## VTCN1, V-set domain-containing T-cell activation inhibitor 1, Homo sapiens

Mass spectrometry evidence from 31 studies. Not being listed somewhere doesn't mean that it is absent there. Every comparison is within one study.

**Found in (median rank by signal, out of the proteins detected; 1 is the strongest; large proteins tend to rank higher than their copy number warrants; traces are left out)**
* urine; rank 520 of 1900 (4 studies, 440 to 810)
* embryoid bodies; rank 1300 of 8900 (1 study)
* uterine fluid; rank 1000 of 2400 (1 study)
* bronchoalveolar lavage fluid; rank 1300 of 2000 (1 study)
* ovarian carcinoma; rank 2200 of 4400 (1 study)
* breast tumor; rank 3000 of 6700 (1 study)
* endometrium; rank 2400 of 4000 (1 study)
* T47D cells; rank 3100 of 5600 (1 study)
* MDA-MB-468 cells; rank 3500 of 6700 (3 studies, 3400 to 3900)
* mammary xenograft tumor (Homo sapiens with Mus musculus); rank 4000 of 8100 (1 study)
* SK-BR-3 cells; rank 3500 of 5600 (1 study)
* BT-20 cells; rank 4800 of 8100 (1 study)
* Calu-3 cells (Homo sapiens with Severe acute respiratory syndrome coronavirus 2); rank 4700 of 7400 (1 study)
* ovarian tumor; rank 6200 of 8900 (1 study)

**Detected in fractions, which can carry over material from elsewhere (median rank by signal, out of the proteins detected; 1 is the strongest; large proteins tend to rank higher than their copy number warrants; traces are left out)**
* nasal epithelial cells, mucus; rank 440 of 4000 (1 study)
* amniotic fluid, extracellular vesicles; rank 510 of 3400 (3 studies, 360 to 770)
* bronchial epithelial cells, mucus; rank 670 of 4000 (1 study)
* MCF10A cells, extracellular vesicles; rank 490 of 2100 (1 study)

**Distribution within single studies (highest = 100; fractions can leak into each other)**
* breast cancer cell lines 100, esophagus cancer cell lines 36, upper aerodigestive tract cancer cell lines 33, large intestine cancer cell lines 21, down to stomach cancer cell lines 10
* SK-BR-3 cells 100, HCC1569 cells 54, HCC1187 cells 34, HCC1954 cells 32, down to MCF7 cells 16
* T47D cells 100, HCC1419 cells 38, HCC1143 cells 35, MCF7 cells 25, down to SUM149PT cells 18
* HCC2157 cells 100, MDA-MB-468 cells 69, HCC1599 cells 28, HCC1937 cells 26, down to MDA-MB-231 cells 14
* embryoid bodies 100, foreskin fibroblasts 15, embryonic stem cells 12

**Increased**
* gefitinib (24 h) vs untreated, both with control siRNA, in human A431 epidermoid carcinoma cells: 1.7× (n=3)
* gefitinib (48 h) vs untreated, both with control siRNA, in human A431 epidermoid carcinoma cells: 4.7× (n=3)
* gefitinib (48 h) vs untreated, both with BCL6 siRNA, in human A431 epidermoid carcinoma cells: 3.1× (n=3)
* embryoid body differentiation vs undifferentiated stem cells, in embryoid bodies differentiated from human HS980 embryonic stem cells vs human HS980 embryonic stem cells: 8.2× (n=3)
* invasive carcinoma vs FOXJ1-negative epithelium, in laser-microdissected epithelial cells from human fallopian tube lesions and high-grade serous carcinoma: 2.7× (n=6)
* day 17 of differentiation vs day 0, in human induced pluripotent stem cells differentiated into keratinocytes in culture: quantified only in Day 17 (n=5)
* co-culture with MDA-MB-231 cells (24 h, Transwell) vs culture alone, in human MCF7 breast cancer cells: 1.3× (n=3)

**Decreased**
* term vs second trimester gestation, in extracellular vesicles isolated from human amniotic fluid: 1.8× (n=6)
* perihilar cholangiocarcinoma vs intrahepatic cholangiocarcinoma on normal liver, in fresh-frozen tumour tissue from patients with liver or bile duct cancers: 39× (n=5)
* alpha variant SARS-CoV-2 (3 days) vs not infected, in human Calu-3 lung adenocarcinoma cells: 1.3× (n=3)
* ancestral SARS-CoV-2 (7 days) vs UV-inactivated ancestral virus, in human Calu-3 lung adenocarcinoma cells: 1.3× (n=3)
* passage 0 vs day 17 of differentiation, in human induced pluripotent stem cells differentiated into keratinocytes in culture: 10× (n=5)
* hepatocellular carcinoma vs intrahepatic cholangiocarcinoma on normal liver, in fresh-frozen tumour tissue from patients with liver or bile duct cancers: 17× (n=6)
* lapatinib plus human serum vs lapatinib alone, in human SK-BR-3 breast cancer cells: 1.8× (n=2)